Title: Vago – Protein Vago, Drosophila melanogaster [Q9VZ35]

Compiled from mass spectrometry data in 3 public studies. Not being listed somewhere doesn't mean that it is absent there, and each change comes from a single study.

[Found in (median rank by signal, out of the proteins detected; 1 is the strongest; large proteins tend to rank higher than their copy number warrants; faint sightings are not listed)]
- flight muscle: rank 1500 of 2200 (1 study)
- prepupa: rank 3600 of 6900 (1 study)

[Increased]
- Lsp2 knockdown vs control, in Drosophila melanogaster prepupae: 2.8× (n=6)

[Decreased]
- POLγ exonuclease-deficient mtDNA mutator vs tamas wild-type control, in fat body of third instar Drosophila melanogaster larvae: 1.9× (n=4)